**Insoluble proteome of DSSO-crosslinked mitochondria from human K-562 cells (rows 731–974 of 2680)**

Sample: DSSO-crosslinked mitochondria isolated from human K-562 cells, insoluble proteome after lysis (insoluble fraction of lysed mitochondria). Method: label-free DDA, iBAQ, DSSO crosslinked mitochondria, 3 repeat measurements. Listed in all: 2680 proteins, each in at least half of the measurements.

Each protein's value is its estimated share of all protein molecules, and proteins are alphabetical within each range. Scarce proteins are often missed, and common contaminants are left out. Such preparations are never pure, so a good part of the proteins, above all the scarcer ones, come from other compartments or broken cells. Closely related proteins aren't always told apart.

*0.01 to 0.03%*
  AAAS (Aladin)	annotated in: nucleus and nuclear pore complex
  ABCC4 (ATP-binding cassette sub-family C member 4)	annotated in: basolateral cell membrane and apical cell membrane
  ABCD3 (ATP-binding cassette sub-family D member 3)	annotated in: peroxisome
  ACAA2 (3-ketoacyl-CoA thiolase, mitochondrial)	annotated in: mitochondrion
  ACAD9 (Complex I assembly factor ACAD9, mitochondrial)	annotated in: mitochondrion
  ACTA1/ACTC1/ACTA2/… (Actin, alpha skeletal muscle)	annotated in: cytoplasm and cytoskeleton
  ACTN4 (Alpha-actinin-4)	annotated in: nucleus and cytoplasm
  AGA (N(4)-(beta-N-acetylglucosaminyl)-L-asparaginase)	annotated in: lysosome
  AGPAT5 (1-acyl-sn-glycerol-3-phosphate acyltransferase epsilon)	annotated in: endoplasmic reticulum and nucleus
  AGTRAP (Type-1 angiotensin II receptor-associated protein)	annotated in: endoplasmic reticulum and Golgi
  AHCY (Adenosylhomocysteinase)	annotated in: cytoplasm and melanosome
  AIDA (Axin interactor, dorsalization-associated protein)
  AK4 (Adenylate kinase 4, mitochondrial)	annotated in: mitochondrion
  ALDH18A1 (Delta-1-pyrroline-5-carboxylate synthase)	annotated in: mitochondrion
  ALG5 (Dolichyl-phosphate beta-glucosyltransferase)	annotated in: endoplasmic reticulum
  APRT (Adenine phosphoribosyltransferase)	annotated in: cytoplasm
  ARL6IP5 (PRA1 family protein 3)	annotated in: endoplasmic reticulum and cell membrane
  ARPC4 (Actin-related protein 2/3 complex subunit 4)	annotated in: cytoplasm and cytoskeleton
  ATL3 (Atlastin-3)	annotated in: endoplasmic reticulum
  ATP13A1 (Endoplasmic reticulum transmembrane helix translocase)	annotated in: endoplasmic reticulum
  ATP2B4 (Plasma membrane calcium-transporting ATPase 4)	annotated in: cell membrane and cell projection
  ATP6AP2 (Renin receptor)	annotated in: endoplasmic reticulum and lysosome
  BAIAP2 (BAR/IMD domain-containing adapter protein 2)	annotated in: cytoplasm and membrane
  BET1 (BET1 homolog)	annotated in: endoplasmic reticulum and Golgi
  BRK1 (Protein BRICK1)	annotated in: cytoplasm and cytoskeleton
  C2orf88 (Small membrane A-kinase anchor protein)	annotated in: cell membrane
  CACYBP (Calcyclin-binding protein)	annotated in: nucleus and cytoplasm
  CAPZA1 (F-actin-capping protein subunit alpha-1)	annotated in: cytoplasm and cytoskeleton
  CAPZB (F-actin-capping protein subunit beta)	annotated in: cytoplasm and cytoskeleton
  CCZ1/CCZ1B (Vacuolar fusion protein CCZ1 homolog)	annotated in: lysosome
  CD320 (CD320 antigen)	annotated in: cell membrane
  CDK5RAP3 (CDK5 regulatory subunit-associated protein 3)	annotated in: endoplasmic reticulum and cytoplasm
  CERS2 (Ceramide synthase 2)	annotated in: endoplasmic reticulum
  CHMP6 (Charged multivesicular body protein 6)	annotated in: endomembrane system and endosome membrane
  CHP1 (Calcineurin B homologous protein 1)	annotated in: nucleus and cytoplasm
  CHPT1 (Cholinephosphotransferase 1)	annotated in: Golgi
  CIB1 (Calcium and integrin-binding protein 1)	annotated in: membrane and cell membrane
  CMC2 (COX assembly mitochondrial protein 2 homolog)	annotated in: mitochondrion
  CMTM6 (CKLF-like MARVEL transmembrane domain-containing protein 6)	annotated in: cell membrane and early endosome membrane
  COA4 (Cytochrome c oxidase assembly factor 4 homolog, mitochondrial)	annotated in: mitochondrion
  CORO1C (Coronin-1C)	annotated in: cell membrane and cell projection
  CPQ (Carboxypeptidase Q)	annotated in: endoplasmic reticulum and Golgi
  CTSS (Cathepsin S)	annotated in: lysosome and secreted
  DAP3 (Small ribosomal subunit protein mS29)	annotated in: mitochondrion
  DECR2 (Peroxisomal 2,4-dienoyl-CoA reductase [(3E)-enoyl-CoA-producing])	annotated in: peroxisome
  DHX30 (ATP-dependent RNA helicase DHX30)	annotated in: cytoplasm and mitochondrion
  DNAJA3 (DnaJ homolog subfamily A member 3, mitochondrial)	annotated in: mitochondrion and cytoplasm
  DNAJC3 (DnaJ homolog subfamily C member 3)	annotated in: endoplasmic reticulum
  DPAGT1 (UDP-N-acetylglucosamine--dolichyl-phosphate N-acetylglucosaminephosphotransferase)	annotated in: endoplasmic reticulum
  EEF1D (Elongation factor 1-delta)	annotated in: nucleus
  EHD1 (EH domain-containing protein 1)	annotated in: recycling endosome membrane and early endosome membrane
  EI24 (Etoposide-induced protein 2.4 homolog)	annotated in: nucleus and cytoplasm
  EMC10 (ER membrane protein complex subunit 10)	annotated in: endoplasmic reticulum and secreted
  EMC3 (ER membrane protein complex subunit 3)	annotated in: endoplasmic reticulum
  EPB41L3 (Band 4.1-like protein 3)	annotated in: cytoplasm and cytoskeleton
  EPCAM (Epithelial cell adhesion molecule)	annotated in: lateral cell membrane and cell junction
  ERAP1 (Endoplasmic reticulum aminopeptidase 1)	annotated in: endoplasmic reticulum
  ERGIC1 (Endoplasmic reticulum-Golgi intermediate compartment protein 1)	annotated in: endoplasmic reticulum and Golgi
  ERLIN1 (Erlin-1)	annotated in: endoplasmic reticulum
  FAM20B (Glycosaminoglycan xylosylkinase)	annotated in: Golgi
  FAM3A (Protein FAM3A)	annotated in: secreted
  FAR1 (Fatty acyl-CoA reductase 1)	annotated in: peroxisome
  FKBP1A (Peptidyl-prolyl cis-trans isomerase FKBP1A)	annotated in: cytoplasm and cytosol
  FOXRED1 (FAD-dependent oxidoreductase domain-containing protein 1)	annotated in: mitochondrion
  FUCA2 (Plasma alpha-L-fucosidase)	annotated in: secreted
  GAA (Lysosomal alpha-glucosidase)	annotated in: lysosome
  GADD45GIP1 (Large ribosomal subunit protein mL64)	annotated in: mitochondrion and nucleus
  GALNT1 (Polypeptide N-acetylgalactosaminyltransferase 1)	annotated in: Golgi and secreted
  GCDH (Glutaryl-CoA dehydrogenase, mitochondrial)	annotated in: mitochondrion
  GCSH (Glycine cleavage system H protein, mitochondrial)	annotated in: mitochondrion
  GLO1 (Lactoylglutathione lyase)
  GNAI2 (Guanine nucleotide-binding protein G(i) subunit alpha-2)	annotated in: cytoplasm and cytoskeleton
  GNB4 (Guanine nucleotide-binding protein subunit beta-4)
  GOSR1 (Golgi SNAP receptor complex member 1)	annotated in: Golgi
  GOSR2 (Golgi SNAP receptor complex member 2)	annotated in: Golgi and endoplasmic reticulum
  GPAA1 (GPI-anchor transamidase component GPAA1)	annotated in: endoplasmic reticulum
  GPI (Glucose-6-phosphate isomerase)	annotated in: cytoplasm and secreted
  GRN (Progranulin)	annotated in: secreted and lysosome
  GYPC (Glycophorin-C)	annotated in: cell membrane
  H3-7 (Histone H3-7)	annotated in: nucleus and chromosome
  HIBADH (3-hydroxyisobutyrate dehydrogenase, mitochondrial)	annotated in: mitochondrion
  HMGB1/HMGB1P1 (High mobility group protein B1)	annotated in: nucleus and chromosome
  HMGCL (Hydroxymethylglutaryl-CoA lyase, mitochondrial)	annotated in: mitochondrion and peroxisome
  HNRNPA1/HNRNPA1L3/HNRNPA1L2 (Heterogeneous nuclear ribonucleoprotein A1)	annotated in: nucleus and cytoplasm
  HNRNPM (Heterogeneous nuclear ribonucleoprotein M)	annotated in: nucleus and nucleolus
  HRAS (GTPase HRas)	annotated in: cell membrane and Golgi
  HSPA6/HSPA7 (Heat shock 70 kDa protein 6)
  ICAM1 (Intercellular adhesion molecule 1)	annotated in: membrane
  IDH3B (Isocitrate dehydrogenase [NAD] subunit beta, mitochondrial)	annotated in: mitochondrion
  IFI30 (Gamma-interferon-inducible lysosomal thiol reductase)	annotated in: secreted and lysosome
  IFITM3 (Interferon-induced transmembrane protein 3)	annotated in: cell membrane and late endosome membrane
  IGF2BP1 (Insulin-like growth factor 2 mRNA-binding protein 1)	annotated in: nucleus and cytoplasm
  IGF2R (Cation-independent mannose-6-phosphate receptor)	annotated in: Golgi and endosome membrane
  ITGA5 (Integrin alpha-5)	annotated in: cell membrane and cell junction
  JUP (Junction plakoglobin)	annotated in: cell junction and adherens junction
  KGD4 (Alpha-ketoglutarate dehydrogenase component 4)	annotated in: mitochondrion
  LAP3 (Cytosol aminopeptidase)	annotated in: cytoplasm
  LGALS1 (Galectin-1)	annotated in: secreted and extracellular space
  LPCAT1 (Lysophosphatidylcholine acyltransferase 1)	annotated in: endoplasmic reticulum and Golgi
  LSR (Lipolysis-stimulated lipoprotein receptor)	annotated in: cell membrane and cell junction
  LYPLA1 (Acyl-protein thioesterase 1)	annotated in: cytoplasm and cell membrane
  M6PR (Cation-dependent mannose-6-phosphate receptor)	annotated in: lysosome
  MAIP1 (m-AAA protease-interacting protein 1, mitochondrial)	annotated in: mitochondrion
  MAP1LC3B2/MAP1LC3B/MAP1LC3A (Microtubule-associated protein 1 light chain 3 beta 2)	annotated in: cytoplasmic vesicle and autophagosome membrane
  MBLAC2 (Acyl-coenzyme A thioesterase MBLAC2)	annotated in: endoplasmic reticulum and cell membrane
  MCCC2 (Methylcrotonoyl-CoA carboxylase beta chain, mitochondrial)	annotated in: mitochondrion
  MCFD2 (Multiple coagulation factor deficiency protein 2)	annotated in: endoplasmic reticulum and Golgi
  MDH1 (Malate dehydrogenase, cytoplasmic)	annotated in: cytoplasm and cytosol
  ME2 (NAD-dependent malic enzyme, mitochondrial)	annotated in: mitochondrion
  MRPL1 (Large ribosomal subunit protein uL1m)	annotated in: mitochondrion
  MRPL10 (Large ribosomal subunit protein uL10m)	annotated in: mitochondrion
  MRPL15 (Large ribosomal subunit protein uL15m)	annotated in: mitochondrion
  MRPL16 (Large ribosomal subunit protein uL16m)	annotated in: mitochondrion
  MRPL19 (Large ribosomal subunit protein bL19m)	annotated in: mitochondrion
  MRPL2 (Large ribosomal subunit protein uL2m)	annotated in: mitochondrion
  MRPL24 (Large ribosomal subunit protein uL24m)	annotated in: mitochondrion
  MRPL3 (Large ribosomal subunit protein uL3m)	annotated in: mitochondrion
  MRPL30 (Large ribosomal subunit protein uL30m)	annotated in: mitochondrion
  MRPL33 (Large ribosomal subunit protein bL33m)	annotated in: mitochondrion
  MRPL37 (Large ribosomal subunit protein mL37)	annotated in: mitochondrion
  MRPL39 (Large ribosomal subunit protein mL39)	annotated in: mitochondrion
  MRPL4 (Large ribosomal subunit protein uL4m)	annotated in: mitochondrion
  MRPL43 (Large ribosomal subunit protein mL43)	annotated in: mitochondrion
  MRPL44 (Large ribosomal subunit protein mL44)	annotated in: mitochondrion
  MRPL45 (Large ribosomal subunit protein mL45)	annotated in: mitochondrion
  MRPL46 (Large ribosomal subunit protein mL46)	annotated in: mitochondrion
  MRPL47 (Large ribosomal subunit protein uL29m)	annotated in: mitochondrion
  MRPL55 (Large ribosomal subunit protein mL55)	annotated in: mitochondrion
  MRPS18B (Small ribosomal subunit protein mS40)	annotated in: mitochondrion
  MRPS2 (Small ribosomal subunit protein uS2m)	annotated in: mitochondrion
  MRPS22 (Small ribosomal subunit protein mS22)	annotated in: mitochondrion
  MRPS27 (Small ribosomal subunit protein mS27)	annotated in: cytoplasm and mitochondrion
  MRPS34 (Small ribosomal subunit protein mS34)	annotated in: mitochondrion
  MRPS5 (Small ribosomal subunit protein uS5m)	annotated in: mitochondrion
  MRPS6 (Small ribosomal subunit protein bS6m)	annotated in: mitochondrion
  MTHFD1L (Monofunctional C1-tetrahydrofolate synthase, mitochondrial)	annotated in: mitochondrion
  MYH9 (Myosin-9)	annotated in: cytoplasm and cytoskeleton
  NAPG (Gamma-soluble NSF attachment protein)	annotated in: membrane and Golgi
  NCL (Nucleolin)	annotated in: nucleus and nucleolus
  NMU (Neuromedin-U)	annotated in: secreted
  NPC1 (NPC intracellular cholesterol transporter 1)	annotated in: late endosome membrane and lysosome
  NPM1 (Nucleophosmin)	annotated in: nucleus and nucleolus
  NT5C3A (Cytosolic 5'-nucleotidase 3A)	annotated in: cytoplasm and endoplasmic reticulum
  NUCB1 (Nucleobindin-1)	annotated in: Golgi and cytoplasm
  NUCB2 (Nucleobindin-2)	annotated in: Golgi and membrane
  OGDH (2-oxoglutarate dehydrogenase complex component E1)	annotated in: mitochondrion and nucleus
  OPA1 (Dynamin-like GTPase OPA1, mitochondrial)	annotated in: mitochondrion
  OPA3 (Optic atrophy 3 protein)	annotated in: mitochondrion
  ORMDL1/ORMDL2 (ORM1-like protein 1)	annotated in: endoplasmic reticulum
  OXA1L (Mitochondrial inner membrane protein OXA1L)	annotated in: mitochondrion
  P4HA1 (Prolyl 4-hydroxylase subunit alpha-1)	annotated in: endoplasmic reticulum
  PABPC1/PABPC3 (Polyadenylate-binding protein 1)	annotated in: cytoplasm and stress granule
  PCBP2 (Poly(rC)-binding protein 2)	annotated in: nucleus and cytoplasm
  PDF (Peptide deformylase, mitochondrial)	annotated in: mitochondrion
  PEBP1 (Phosphatidylethanolamine-binding protein 1)	annotated in: cytoplasm
  PIGS (GPI-anchor transamidase component PIGS)	annotated in: endoplasmic reticulum
  PIGT (GPI-anchor transamidase component PIGT)	annotated in: endoplasmic reticulum
  PIP4K2A (Phosphatidylinositol 5-phosphate 4-kinase type-2 alpha)	annotated in: cell membrane and nucleus
  PIP5K1A/PIPSL (Phosphatidylinositol 4-phosphate 5-kinase type-1 alpha)	annotated in: cell membrane and cytoplasm
  PLOD3 (Multifunctional procollagen lysine hydroxylase and glycosyltransferase LH3)	annotated in: rough endoplasmic reticulum and endoplasmic reticulum
  PMPCB (Mitochondrial-processing peptidase subunit beta)	annotated in: mitochondrion
  PODXL (Podocalyxin)	annotated in: apical cell membrane and cell projection
  POFUT1 (GDP-fucose protein O-fucosyltransferase 1)	annotated in: endoplasmic reticulum
  PPOX (Protoporphyrinogen oxidase)	annotated in: mitochondrion
  PTP4A2 (Protein tyrosine phosphatase type IVA 2)	annotated in: cell membrane and early endosome
  PVR (Poliovirus receptor)	annotated in: cell membrane and secreted
  RAB13 (Ras-related protein Rab-13)	annotated in: cell membrane and cytoplasmic vesicle membrane
  RAB18 (Ras-related protein Rab-18)	annotated in: endoplasmic reticulum and Golgi
  RAB1B (Ras-related protein Rab-1B)	annotated in: cytoplasm and membrane
  RAB24 (Ras-related protein Rab-24)	annotated in: cytoplasm and cytosol
  RAB5B (Ras-related protein Rab-5B)	annotated in: cell membrane and early endosome membrane
  RAC2 (Ras-related C3 botulinum toxin substrate 2)	annotated in: cytoplasm
  RACGAP1 (Rac GTPase-activating protein 1)	annotated in: nucleus and cytoplasm
  RAP2B (Ras-related protein Rap-2b)	annotated in: recycling endosome membrane
  RCN1 (Reticulocalbin-1)	annotated in: endoplasmic reticulum
  RCN2 (Reticulocalbin-2)	annotated in: endoplasmic reticulum
  RDX (Radixin)	annotated in: cell membrane and cytoplasm
  REEP6 (Receptor expression-enhancing protein 6)	annotated in: endoplasmic reticulum and cytoplasmic vesicle
  RHAG (Ammonium transporter Rh type A)	annotated in: membrane
  RIDA (2-iminobutanoate/2-iminopropanoate deaminase)	annotated in: cytoplasm and nucleus
  RPS17 (Small ribosomal subunit protein eS17)	annotated in: cytoplasm and nucleus
  RPS20 (Small ribosomal subunit protein uS10)	annotated in: cytoplasm
  S100A11 (Protein S100-A11)	annotated in: cytoplasm and nucleus
  SCAMP2 (Secretory carrier-associated membrane protein 2)	annotated in: Golgi and recycling endosome membrane
  SCARB1 (Scavenger receptor class B member 1)	annotated in: cell membrane and membrane
  SCARB2 (Lysosome membrane protein 2)	annotated in: lysosome
  SCD (Stearoyl-CoA desaturase)	annotated in: endoplasmic reticulum
  SCFD1 (Sec1 family domain-containing protein 1)	annotated in: cytoplasm and endoplasmic reticulum
  SCPEP1 (Retinoid-inducible serine carboxypeptidase)	annotated in: secreted
  SLC25A4 (ADP/ATP translocase 1)	annotated in: mitochondrion and membrane
  SLC30A1 (Proton-coupled zinc antiporter SLC30A1)	annotated in: cell membrane and basolateral cell membrane
  SLC35B2 (Adenosine 3'-phospho 5'-phosphosulfate transporter 1)	annotated in: Golgi
  SLC39A8 (Metal cation symporter ZIP8)	annotated in: cell membrane and lysosome
  SLC43A3 (Equilibrative nucleobase transporter 1)	annotated in: basolateral cell membrane
  SLC7A1 (High affinity cationic amino acid transporter 1)	annotated in: cell membrane
  SMIM12 (Small integral membrane protein 12)	annotated in: membrane
  SNX3 (Sorting nexin-3)	annotated in: early endosome and cytoplasmic vesicle
  SORT1 (Sortilin)	annotated in: Golgi and endosome membrane
  SPCS1 (Signal peptidase complex subunit 1)	annotated in: endoplasmic reticulum
  SPNS1 (Protein spinster homolog 1)	annotated in: lysosome and mitochondrion
  SPTBN1 (Spectrin beta chain, non-erythrocytic 1)	annotated in: cytoplasm and cytoskeleton
  SRSF3 (Serine/arginine-rich splicing factor 3)	annotated in: nucleus and cytoplasm
  ST13/ST13P4/ST13P5 (Hsc70-interacting protein)	annotated in: cytoplasm
  STIM1 (Stromal interaction molecule 1)	annotated in: cell membrane and endoplasmic reticulum
  STIP1 (Stress-induced-phosphoprotein 1)	annotated in: cytoplasm and nucleus
  STMN1 (Stathmin)	annotated in: cytoplasm and cytoskeleton
  STT3B (Dolichyl-diphosphooligosaccharide--protein glycosyltransferase subunit STT3B)	annotated in: endoplasmic reticulum
  STX12 (Syntaxin-12)	annotated in: endosome membrane and Golgi
  TBRG4 (FAST kinase domain-containing protein 4)	annotated in: mitochondrion
  TGFB1 (Transforming growth factor beta-1 proprotein)	annotated in: secreted and extracellular space
  TIMM17B (Mitochondrial import inner membrane translocase subunit Tim17-B)	annotated in: mitochondrion
  TIMM8A (Mitochondrial import inner membrane translocase subunit Tim8 A)	annotated in: mitochondrion
  TIMM8B (Mitochondrial import inner membrane translocase subunit Tim8 B)	annotated in: mitochondrion
  TM9SF2 (Transmembrane 9 superfamily member 2)	annotated in: endosome membrane and Golgi
  TM9SF4 (Transmembrane 9 superfamily member 4)	annotated in: membrane and Golgi
  TMBIM6 (Bax inhibitor 1)	annotated in: endoplasmic reticulum
  TMED1 (Transmembrane emp24 domain-containing protein 1)	annotated in: cell membrane and endoplasmic reticulum
  TMED5 (Transmembrane emp24 domain-containing protein 5)	annotated in: endoplasmic reticulum and Golgi
  TMEM106B (Transmembrane protein 106B)	annotated in: late endosome membrane and lysosome
  TMEM126A (Transmembrane protein 126A)	annotated in: mitochondrion
  TMEM214 (Transmembrane protein 214)	annotated in: endoplasmic reticulum
  TMEM43 (Transmembrane protein 43)	annotated in: endoplasmic reticulum and nucleus
  TMPO (Lamina-associated polypeptide 2, isoforms beta/gamma)	annotated in: nucleus and cytoplasm
  TMT1A (Thiol S-methyltransferase TMT1A)	annotated in: lipid droplet and endoplasmic reticulum
  TMX3 (Protein disulfide-isomerase TMX3)	annotated in: endoplasmic reticulum
  TOR1A (Torsin-1A)	annotated in: endoplasmic reticulum and nucleus
  TOR1AIP1 (Torsin-1A-interacting protein 1)	annotated in: nucleus
  TOR1AIP2 (Torsin-1A-interacting protein 2)	annotated in: endoplasmic reticulum and nucleus
  TPD52L2 (Tumor protein D54)
  TRIM4 (E3 ubiquitin-protein ligase TRIM4)	annotated in: cytoplasm
  UBE2D3/UBE2D2 (Ubiquitin-conjugating enzyme E2 D3)	annotated in: cell membrane and endosome membrane
  UBE2L3/UBE2L5 (Ubiquitin-conjugating enzyme E2 L3)	annotated in: nucleus and cytoplasm
  UBE2N/UBE2NL (Ubiquitin-conjugating enzyme E2 N)	annotated in: nucleus and cytoplasm
  UFL1 (E3 UFM1-protein ligase 1)	annotated in: endoplasmic reticulum and cytoplasm
  UFSP2 (Ufm1-specific protease 2)	annotated in: endoplasmic reticulum and cytoplasm
  VMP1 (Vacuole membrane protein 1)	annotated in: endoplasmic reticulum and cell membrane
  VPS29 (Vacuolar protein sorting-associated protein 29)	annotated in: cytoplasm and membrane
  VTI1B (Vesicle transport through interaction with t-SNAREs homolog 1B)	annotated in: early endosome membrane and late endosome membrane
  WDR83OS (PAT complex subunit Asterix)	annotated in: endoplasmic reticulum
  YIPF4 (Protein YIPF4)	annotated in: Golgi
  YME1L1 (ATP-dependent zinc metalloprotease YME1L1)	annotated in: mitochondrion
  YWHAB (14-3-3 protein beta/alpha)	annotated in: cytoplasm and melanosome
  YWHAH (14-3-3 protein eta)
  YWHAQ (14-3-3 protein theta)	annotated in: cytoplasm